== PC 60:12 ==

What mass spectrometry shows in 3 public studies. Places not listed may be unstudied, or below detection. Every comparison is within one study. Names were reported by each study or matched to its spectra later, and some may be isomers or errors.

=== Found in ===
basal ganglia (Mus musculus): 2 studies
cerebellum (Mus musculus): 2 studies
cerebral cortex (Mus musculus): 2 studies
hippocampus (Mus musculus): 2 studies
hypothalamus (Mus musculus): 2 studies
medulla (Mus musculus): 2 studies
midbrain (Mus musculus): 2 studies
olfactory bulb (Mus musculus): 2 studies
brain (Mus musculus): 1 study
pons (Mus musculus): 1 study
thalamus (Mus musculus): 1 study